## Homo sapiens CDK2AP1 Cyclin-dependent kinase 2-associated protein 1

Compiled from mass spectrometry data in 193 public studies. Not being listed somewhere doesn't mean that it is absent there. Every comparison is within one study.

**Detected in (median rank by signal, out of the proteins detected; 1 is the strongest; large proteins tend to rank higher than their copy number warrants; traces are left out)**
MelJuSo cells  rank 1100 of 6700 (1 study)
double-positive cells  rank 1100 of 5800 (1 study)
Flp-In 293 cells  rank 1400 of 7700 (1 study)
neurons  rank 1300 of 5800 (1 study)
DAOY cells  rank 1700 of 7000 (1 study)
mobilized peripheral blood CD34+ cells  rank 1900 of 8300 (1 study)
kidney organoids  rank 1400 of 3500 (1 study)
leukemic stem/progenitor cells  rank 2200 of 7800 (1 study)
neural progenitor cells  rank 2100 of 6500 (2 studies, 900 to 3400)
trophectoderm-like cells  rank 2500 of 8600 (1 study)
MD55A3 cells  rank 2400 of 7700 (1 study)
MO3.13 cells  rank 1200 of 1700 (1 study)
glioblastoma primary cells  rank 1600 of 3200 (1 study)
MEG-01 cells  rank 2500 of 7400 (1 study)
HAP1 cells  rank 2500 of 7100 (3 studies, 1700 to 3100)
A2780 cells  rank 2600 of 7300 (1 study)
T-ALL cells  rank 2700 of 7500 (1 study)
pluripotent stem cells  rank 2400 of 5600 (1 study)
H9 embryonic stem cells  rank 2300 of 4600 (1 study)
HEL cells  rank 2600 of 5500 (1 study)
HEK293T cells  rank 3000 of 7000 (13 studies, middle half 1800 to 4300)
induced pluripotent stem cells  rank 3200 of 7900 (4 studies, 1000 to 4100)
NT2-D1 cells  rank 2600 of 5000 (1 study)
SF188 cells  rank 1900 of 2800 (1 study)
HEK293 Flp-In cells  rank 3400 of 8400 (1 study)
A431 cells  rank 2900 of 6200 (2 studies, 2700 to 3100)
QBI-293 cells  rank 3100 of 7000 (1 study)
HMC3 cells  rank 3400 of 8100 (2 studies, 2500 to 4200)
SK-MEL-239 cells  rank 2600 of 4700 (1 study)
HSC-6 cells  rank 2200 of 3200 (1 study)
medulloblastoma  rank 3200 of 7200 (1 study)
T-REx-293 cells  rank 3600 of 8900 (1 study)
Ewing sarcoma xenograft tumors (Homo sapiens with Mus musculus)  rank 2900 of 5600 (1 study)
Huh7 cells  rank 3300 of 7400 (3 studies, 3100 to 5000)
MIA PaCa-2 cells  rank 3600 of 8600 (1 study)
EBC-1 cells  rank 3300 of 7100 (1 study)
Hs 578T cells  rank 3000 of 5800 (1 study)
THP-1 cells  rank 3100 of 6200 (2 studies, 2000 to 4200)
MCF7 cells  rank 3000 of 5900 (7 studies, 1100 to 5700)
D283 Med cells  rank 3900 of 9600 (1 study)
BeWo b30 cells  rank 2500 of 4000 (1 study)
A375 cells  rank 3200 of 6200 (5 studies, 700 to 4000)
SCaBER cells  rank 3000 of 5400 (1 study)
Hep3B2.1-7 cells  rank 3300 of 6600 (1 study)
NLF cells  rank 2500 of 3600 (1 study)
NBL-S cells  rank 2600 of 3900 (1 study)
N/TERT-1 keratinocytes  rank 3400 of 6900 (1 study)
lymphoma cell lines  rank 4000 of 9100 (1 study)
DLD-1 cells  rank 3400 of 6400 (2 studies, 2600 to 4100)
mesenchymal stem cells  rank 3700 of 7500 (1 study)
cancer cell lines  rank 3600 of 7300 (1 study)
Jurkat cells  rank 3300 of 6200 (4 studies, 1400 to 6300)
coronary artery endothelial cells  rank 3000 of 4800 (1 study)
CD34+ bone marrow cells  rank 2800 of 4100 (1 study)
SH-SY5Y cells  rank 4000 of 8700 (7 studies, 1500 to 6100)
melanoma cells  rank 3700 of 7400 (1 study)
OVCAR-3 cells  rank 3700 of 7300 (1 study)
HEK293 cells  rank 3700 of 7100 (15 studies, middle half 2600 to 4100)
THP-1 macrophages  rank 3100 of 4900 (1 study)
Panc-1 cells  rank 3900 of 7800 (3 studies, 3700 to 4000)
iPSC-derived cardiomyocytes  rank 4700 of 11000 (1 study)
H4 cells  rank 3200 of 5100 (1 study)
MCF10A cells  rank 3700 of 6800 (2 studies, 2500 to 4900)
peripheral blood AML blasts  rank 3400 of 5500 (1 study)
SK-N-BE(2) cells  rank 3400 of 5600 (1 study)
Ewing sarcoma cells  rank 3900 of 7300 (1 study)
peripheral blood leukemia cells  rank 3400 of 5500 (1 study)
K562 cells  rank 3900 of 7100 (5 studies, 1300 to 5300)
A673 cells  rank 3700 of 6300 (1 study)
HT-1080 cells  rank 4400 of 8900 (1 study)
AML blasts  rank 3400 of 5000 (1 study)
MDA-MB-231 cells  rank 4300 of 8000 (6 studies, 1900 to 6100)
OV231 cells  rank 4000 of 7200 (1 study)
T2 cells  rank 3300 of 4700 (1 study)
RKO cells  rank 4100 of 7300 (2 studies, 3900 to 4300)
HCT116 cells  rank 4100 of 7300 (8 studies, middle half 3600 to 4600)
HepG2 cells  rank 4300 of 7900 (2 studies)
MDA-MB-468 cells  rank 4100 of 6700 (1 study)
PEO1 cells  rank 3900 of 6300 (1 study)
HFFF2 cells (Homo sapiens with Human betaherpesvirus 5)  rank 4100 of 6800 (1 study)
SK-N-BE(2) cells (Homo sapiens with Human alphaherpesvirus 3)  rank 3700 of 5600 (1 study)
OV81.2 cells  rank 4200 of 7200 (1 study)
organotypic epidermis  rank 4100 of 6700 (1 study)
pancreatic cancer cells  rank 4000 of 6300 (1 study)
PSN1 cells  rank 4800 of 8900 (1 study)
LM2 cells  rank 4300 of 7100 (1 study)
vertebra  rank 3900 of 5700 (1 study)
A549 cells (Homo sapiens with Human adenovirus C serotype 5)  rank 3900 of 5600 (1 study)
BT-20 cells  rank 4700 of 8100 (1 study)
NALM-6 cells  rank 4700 of 8100 (1 study)
prostate cancer organoids  rank 4400 of 7100 (1 study)
SW480 cells  rank 4700 of 7900 (1 study)
SNU-423 cells  rank 4300 of 6600 (1 study)
U2OS cells  rank 4500 of 7400 (5 studies, 1600 to 7000)
prostate cancer cells  rank 4800 of 8400 (2 studies, 4000 to 5600)
pericytes (Homo sapiens with Severe acute respiratory syndrome coronavirus 2)  rank 4300 of 6500 (1 study)
PC-3 cells  rank 4700 of 7600 (3 studies, 3200 to 5000)
SNU-C5 cells (Homo sapiens with Escherichia coli)  rank 5200 of 9100 (1 study)
HMy2.C1R cells  rank 4800 of 7700 (1 study)
SNU-C5 cells  rank 4800 of 8000 (1 study)
head and neck squamous cell carcinoma tumor  rank 5200 of 9200 (1 study)
SEM cells  rank 4900 of 8100 (1 study)
SKOV3-IP1 cells  rank 4300 of 6300 (1 study)
U-87 MG cells  rank 4900 of 7900 (2 studies, 4800 to 4900)
SW620 cells  rank 4900 of 7900 (1 study)
BT-474 cells  rank 5000 of 8000 (2 studies, 3200 to 6800)
iPSC-derived macrophages  rank 5300 of 9100 (1 study)
GSC456 glioblastoma stem cells  rank 4700 of 7000 (1 study)
foreskin fibroblasts  rank 5300 of 8800 (1 study)
Calu-3 cells  rank 4900 of 7400 (1 study)
HaCaT cells  rank 5200 of 8400 (1 study)
U937 cells  rank 4900 of 7300 (1 study)
iPSC-derived astrocytes (Homo sapiens with JC polyomavirus)  rank 5100 of 7600 (1 study)
iPSC-derived neural cells  rank 5300 of 8300 (1 study)
1BR3-hTERT cells  rank 5000 of 7400 (1 study)
GAMG cells  rank 5100 of 7400 (1 study)
LP-1 cells  rank 5300 of 8100 (1 study)
cholangiocytes  rank 5200 of 7500 (1 study)
embryonic stem cells  rank 5700 of 9000 (3 studies, 2600 to 6500)
IMR-90 cells  rank 5500 of 8500 (1 study)
MEL202 R625G-DEG cells  rank 5500 of 7900 (1 study)
Merkel cell carcinoma xenograft tumor (Homo sapiens with Mus musculus)  rank 6500 of 11000 (1 study)
embryoid bodies  rank 6000 of 9000 (1 study)
LNCaP cells  rank 6000 of 8800 (1 study)
Mast97 cells  rank 6000 of 8700 (1 study)
SW1463 cells  rank 6000 of 8600 (1 study)
kidney tubular epithelial cells  rank 6400 of 9200 (1 study)
SK-MEL-28 cells  rank 7300 of 11000 (1 study)

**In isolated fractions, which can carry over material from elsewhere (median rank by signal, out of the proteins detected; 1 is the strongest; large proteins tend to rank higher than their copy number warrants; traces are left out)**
naive pluripotent stem cells, chromatin  rank 1200 of 5600 (1 study)
MDA-MB-231 cells, nucleus  rank 1200 of 4600 (1 study)

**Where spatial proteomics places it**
nucleus  NCI-H1568 cells, NCI-H1975 cells, NCI-H2009 cells, iNeurons

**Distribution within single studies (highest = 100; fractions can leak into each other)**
autonomic ganglia cancer cell lines 100, bone cancer cell lines 96, haematopoietic and lymphoid cancer cell lines 70, esophagus cancer cell lines 68, down to pleura cancer cell lines 23
HCC1187 cells 100, HCC1569 cells 89, LCC2 cells 79, HCC1954 cells 70, down to HCC1937 cells 52
embryonic stem cells 100, embryoid bodies 66, foreskin fibroblasts 50
HPB-ALL cells 100, MOLT-14 cells 91, MOLT-13 cells 89, Kasumi-9 cells 89, down to TALL-104 cells 21
fractions of neural stem cells: nucleus 100, whole 20, cytosol 8

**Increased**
iPSC 201B7 vs parental dermal fibroblasts, in human induced pluripotent stem cells 201B7 vs human dermal fibroblasts HDF1388 in culture: 2.6x (n=3)
day 7 of differentiation vs day 0 iPSCs, in human Ff-I01 iPSCs differentiated into hepatocyte-like cells in 2D culture: 3.4x (n=3)
day 9 of differentiation vs day 0 iPSCs, in human Ff-I01 iPSCs differentiated into hepatocyte-like cells in 2D culture: 2.5x (n=3)
day 11 of differentiation vs day 0 iPSCs, in human Ff-I01 iPSCs differentiated into hepatocyte-like cells in 2D culture: 1.7x (n=3)
squamous cell carcinoma vs adenocarcinoma, in early-stage non-small cell lung cancer tumours: 1.7x (n=32)
large cell neuroendocrine carcinoma vs adenocarcinoma, in early-stage non-small cell lung cancer tumours: 1.7x (n=10)
talazoparib (50 nM, 48 h) vs DMSO, in human MEL202 uveal melanoma cells with SF3B1 R625G mutation: 1.3x (n=3)
differentiated vs undifferentiated, wild type, in human SH-SY5Y neuroblastoma cells: 4.4x (n=3)

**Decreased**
osteogenic induction for 14 days vs growth medium (day 0), mock control cells, in human ASC/TERT1 adipose-derived mesenchymal stem cells carrying an empty vector: 1.7x (n=3)
SARS-CoV-2 infection (24 h) vs mock, in human Calu-3 cells: 1.8x (n=3)
1% O2 vs 20% O2 for 7 days, in primary human coronary artery endothelial cells cultured for 7 days: 1.7x (n=5)
cortical organoids (IDMA medium) vs undifferentiated iPSCs, in 10-week cortical organoids differentiated from human induced pluripotent stem cells vs human induced pluripotent stem cells (UCLiOO017-A-1 line): 3.8x (n=3)
embryoid body differentiation vs undifferentiated stem cells, in embryoid bodies differentiated from human HS980 embryonic stem cells vs human HS980 embryonic stem cells: 1.5x (n=3)
chronic heat stress 39 °C for 4 days vs 37 °C, Hsp90α knockout, in human HEK293T cells: 1.5x (n=3)
14 days on 2D polystyrene vs day 0, in CD34-positive hematopoietic stem cells from mobilized peripheral blood of healthy donors, expanded in vitro: 1.7x (n=4)
14 days on 3D PDMS scaffolds vs day 0, in CD34-positive hematopoietic stem cells from mobilized peripheral blood of healthy donors, expanded in vitro: 1.9x (n=4)
day 1 vs day 0 of neuronal differentiation, in H9 human embryonic stem cells differentiating into induced neurons by NGN2 induction: 1.4x (n=2)
day 2 vs day 0 of neuronal differentiation, in H9 human embryonic stem cells differentiating into induced neurons by NGN2 induction: 2.3x (n=2)
day 4 vs day 0 of neuronal differentiation, in H9 human embryonic stem cells differentiating into induced neurons by NGN2 induction: 2.7x (n=2)
day 6 vs day 0 of neuronal differentiation, in H9 human embryonic stem cells differentiating into induced neurons by NGN2 induction: 2.1x (n=2); this study has 3 more such comparisons
day 15 of differentiation vs day 0, wild type, in human LUHMES cells differentiated towards neurons in culture: 2.2x (n=3)
long-term estrogen deprivation vs parental regular medium, in human MCF7 breast cancer cells: 1.9x (n=3)
WEHI-092 (10 µM, 24 h) vs DMSO, in human MDA-MB-231 breast cancer cells: 1.6x (n=4)
compound T (48 h) vs DMSO, in human NCI-H660 cells: 1.5x (n=3)
BCL2 inhibitor (72 h) vs DMSO, in human high-grade serous ovarian cancer cells: quantified only in DMSO (n=3)
MEK inhibitor (72 h) vs DMSO, in human high-grade serous ovarian cancer cells: quantified only in DMSO (n=3)
RMC-7977 (168 h) vs DMSO, in human PANC-1 pancreatic cancer cells: 1.7x (n=3)
day 59 duct-like organoids vs day 13 pancreatic progenitors, in pancreatic cells differentiated in vitro from human embryonic stem cell line HUES8: 1.4x (n=3)
day 3 vs day 0 of neuronal induction, 2D culture, in human ReNcell neural stem cells differentiated into neurons: 1.7x (n=2)
day 8 vs day 0 of neuronal induction, 2D culture, in human ReNcell neural stem cells differentiated into neurons: 1.7x (n=2)
day 18 vs day 0 of neuronal induction, 2D culture, in human ReNcell neural stem cells differentiated into neurons: 2.1x (n=2)
day 3 vs day 0 of neuronal induction, 3D culture, in human ReNcell neural stem cells differentiated into neurons: 1.6x (n=2); this study has 2 more such comparisons
palbociclib 6 days vs 2 days, in human RPE1 cells arrested in G1 with palbociclib: 2x (n=3)
palbociclib alone (enlarged) vs palbociclib plus Torin1 for 6 days, in human RPE1 cells arrested in G1 with palbociclib: 2x (n=3)
enlarged cells vs contact-inhibited cells, both in palbociclib for 6 days, in human RPE1 cells arrested in G1 with palbociclib: 1.6x (n=3)
retinoic acid then retinoic acid plus TPA in 10% FBS for 6 days vs undifferentiated, in human SH-SY5Y neuroblastoma cells: 1.7x (n=3)
hypoxia vs normoxia, both at pH 7.4, in human SW1222 colorectal cancer cells: 1.9x (n=3)
temozolomide for 6 days vs untreated, in human U251 glioblastoma cells under continuous temozolomide treatment: 2.4x (n=5)
temozolomide for 10 days vs untreated, in human U251 glioblastoma cells under continuous temozolomide treatment: 2.3x (n=5)
etoposide-resistant WERI-ETOR vs parental WERI-RB1, in human WERI-RB1 retinoblastoma cells: 1.9x (n=5)

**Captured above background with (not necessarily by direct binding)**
GFP-TRIB2 pull-down vs GFP alone, in anti-GFP pull-downs from human HEK293T cells transiently expressing GFP-fusion proteins: quantified only in TRIB2 (n=3)
MBD3-3xFLAG pull-down vs untagged control pull-down, in anti-FLAG pull-downs from nuclear extract of human induced pluripotent stem cells: quantified only in MBD3-FLAG (n=3)

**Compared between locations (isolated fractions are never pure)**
foreskin fibroblasts vs HS980 embryonic stem cells, in Homo sapiens: 2x lower (n=3)
nuclear vs cytoplasmic fraction, mock-infected, in Homo sapiens foreskin fibroblasts: 1.8x higher (n=3)
nucleus vs whole cell input, in human neural stem cells: 4.2x higher (n=4)
nucleus vs cytosol, in human neural stem cells: 12x higher (n=4)